Title: Glycine max Calreticulin (A0A0R0EJA3)

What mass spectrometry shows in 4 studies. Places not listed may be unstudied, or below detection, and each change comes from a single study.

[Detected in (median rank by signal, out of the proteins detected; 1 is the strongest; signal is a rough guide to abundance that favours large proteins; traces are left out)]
- leaf; no. 300 of 4500 (2 studies, 250 to 360)
- alternative protein food; no. 320 of 4300 (1 study)
- seed; no. 1000 of 3500 (1 study)